Smurf2 (E3 ubiquitin-protein ligase) in Rattus norvegicus [F1M3F2]

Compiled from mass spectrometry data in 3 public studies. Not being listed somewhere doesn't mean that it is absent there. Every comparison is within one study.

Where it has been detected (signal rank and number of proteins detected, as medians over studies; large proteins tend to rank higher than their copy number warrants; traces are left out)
• INS-1E cells  #4800 of 10000 (1 study)
• bone marrow mesenchymal stromal cells  #4500 of 7300 (1 study)
• glomerulus  #4200 of 6200 (1 study)

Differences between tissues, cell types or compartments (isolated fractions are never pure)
• Rattus norvegicus INS-1E cells; nucleus vs total lysate: 1.7x higher (n=3)